Flcn Folliculin, Rattus norvegicus [Q76JQ2]

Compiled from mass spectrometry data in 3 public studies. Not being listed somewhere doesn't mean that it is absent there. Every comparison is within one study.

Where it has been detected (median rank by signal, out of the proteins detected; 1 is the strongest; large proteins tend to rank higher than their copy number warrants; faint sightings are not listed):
INS-1E cells | rank 6900 of 10000 (1 study)

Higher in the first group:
7-day myotubes vs undifferentiated myoblasts [membrane-enriched fraction of rat L6 myoblast cell line differentiated into myotubes]: 1.8-fold (n=3)
iE-DAP with CDX vs iE-DAP alone [rat alveolar macrophage NR8383 cells]: 1.6-fold (n=4)